# Surface biotinylation pull-down versus unlabelled control in immortalized human astrocytes

Intact immortalized human astrocytes were labelled with Sulfo-NHS-SS-biotin, a membrane-impermeable reagent that tags exposed proteins on the outer face of the plasma membrane. Membrane proteins were then extracted into the Triton X-114 detergent phase and captured on streptavidin resin. Cells taken through the same steps without biotin show what binds the resin nonspecifically, so proteins enriched in the labelled samples are the candidate surface proteome.

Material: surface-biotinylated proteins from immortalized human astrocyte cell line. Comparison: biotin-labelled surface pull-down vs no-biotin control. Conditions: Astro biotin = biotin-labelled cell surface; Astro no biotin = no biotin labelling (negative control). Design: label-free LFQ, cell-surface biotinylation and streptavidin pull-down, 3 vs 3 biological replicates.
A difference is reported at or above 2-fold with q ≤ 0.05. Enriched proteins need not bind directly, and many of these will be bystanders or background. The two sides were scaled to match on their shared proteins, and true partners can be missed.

Of 383 proteins compared, 138 were enriched.

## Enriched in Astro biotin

| gene | fold | consistent replicates |
| --- | --- | --- |
| SLC3A2 | 250x | 3/3 |
| PRDX1 | 49x | 3/3 |
| ENO1 | 30x | 3/3 |
| HLA-A | 27x | 3/3 |
| ADAM9 | 20x | 3/3 |
| EEF2 | 19x | 3/3 |
| ANXA1 | 18x | 3/3 |
| GNAI2 | 18x | 3/3 |
| ATP5F1B | 13x | 3/3 |
| PHGDH | 10x | 3/3 |
| COX5B | 6.1x | 3/3 |

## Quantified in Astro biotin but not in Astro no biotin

| gene | replicates detected |
| --- | --- |
| CD44 | 3/3 |
| ITGB1 | 3/3 |
| ALCAM | 3/3 |
| ITGA5 | 3/3 |
| CSPG4 | 3/3 |
| DCBLD2 | 3/3 |
| PTK7 | 3/3 |
| PRDX2 | 3/3 |
| TFRC | 3/3 |
| MRC2 | 3/3 |
| THY1 | 3/3 |
| EPHA2 | 3/3 |
| STMN1 | 3/3 |
| ITGAV | 3/3 |
| HLA-C | 3/3 |
| ITGB3 | 3/3 |
| BSG | 3/3 |
| MMP14 | 3/3 |
| CD59 | 3/3 |
| EPHB2 | 3/3 |
| CACNA2D1 | 3/3 |
| CBR1 | 3/3 |
| COX6B1 | 3/3 |
| MIF | 3/3 |
| F3 | 3/3 |
| TKT | 3/3 |
| EGFR | 3/3 |
| MDH2 | 3/3 |
| ITGA7 | 3/3 |
| CTNNB1 | 3/3 |
| RTN4 | 3/3 |
| LDLR | 3/3 |
| NECTIN2 | 3/3 |
| HIGD1A | 3/3 |
| VASN | 3/3 |
| BCAM | 3/3 |
| NNT | 3/3 |
| ITGB5 | 3/3 |
| CADM3 | 3/3 |
| ATP1B3 | 3/3 |
| CADM4 | 3/3 |
| FKBP1A | 3/3 |
| RPS28 | 3/3 |
| DDOST | 3/3 |
| WDR1 | 3/3 |
| TMED9 | 3/3 |
| COX5A | 3/3 |
| ECE1 | 3/3 |
| ATP2B1 | 3/3 |
| CD109 | 3/3 |
| HLA-B | 3/3 |
| ANPEP | 3/3 |
| CDH13 | 3/3 |
| ACADVL | 3/3 |
| RPN2 | 3/3 |
| FSCN1 | 3/3 |
| CYC1 | 3/3 |
| BTN2A1 | 3/3 |
| PVR | 3/3 |
| MOB1A/MOB1B | 3/3 |
| HMGB1 | 3/3 |
| IPO5 | 3/3 |
| MT-CO2 | 3/3 |
| GPD2 | 3/3 |
| PARK7 | 3/3 |
| SLC38A2 | 3/3 |
| FADS2 | 3/3 |
| CNP | 3/3 |
| MYADM | 3/3 |
| LMAN1 | 3/3 |
| GDI2 | 3/3 |
| NDUFA13 | 3/3 |
| ADAM10 | 3/3 |
| LDHA | 3/3 |
| JUP | 3/3 |
| DAG1 | 3/3 |
| ACSL3 | 3/3 |
| ANXA6 | 3/3 |
| CSTB | 3/3 |
| PCDH7 | 3/3 |
| ANXA11 | 3/3 |
| NMT1 | 3/3 |
| M6PR | 3/3 |
| SCCPDH | 3/3 |
| SLC39A14 | 3/3 |
| NCEH1 | 3/3 |
| COX4I1 | 3/3 |
| CD70 | 3/3 |
| XPO1 | 3/3 |
| ITGA2 | 3/3 |
| RAB14 | 3/3 |
| COA3 | 3/3 |
| STOM | 3/3 |
| CTSD | 3/3 |
| HK1 | 3/3 |
| PLIN3 | 3/3 |
| VAMP3 | 3/3 |
| TMEM214 | 3/3 |
| CLIC4 | 3/3 |
| RAB1B/RAB1C | 3/3 |
| DERL2 | 3/3 |
| TMX3 | 3/3 |
| MPZL1 | 3/3 |
| AFG3L2 | 3/3 |
| IL6ST | 3/3 |
| UQCRC1 | 3/3 |
| RAB5C | 3/3 |
| SIRPA | 3/3 |
| TPBG | 3/3 |
| TOMM70 | 3/3 |
| PFKL | 3/3 |
| SSR3 | 3/3 |
| TMEM109 | 3/3 |
| CTNNA1 | 3/3 |
| ARL6IP5 | 3/3 |
| GMPS | 3/3 |
| MME | 3/3 |
| TMED10 | 3/3 |
| CDK1 | 3/3 |
| GNPNAT1 | 3/3 |
| HSPE1 | 3/3 |
| ACAT2 | 3/3 |
| MDH1 | 3/3 |
| GNB2 | 3/3 |
| SLC9A1 | 3/3 |
| CEMIP2 | 3/3 |
| TMEM30A | 3/3 |

Many of the enriched proteins are well-known plasma-membrane proteins, including the amino-acid transporter subunit SLC3A2, HLA-A, ADAM9, CD44, integrins beta-1 and alpha-5, the transferrin receptor, THY1 and EPHA2. Abundant cytoplasmic and mitochondrial proteins such as alpha-enolase, peroxiredoxin-1, elongation factor 2 and ATP synthase beta are also enriched. These often carry through surface labelling from damaged cells or partners of labelled proteins, so enrichment alone does not prove a protein sits at the cell surface.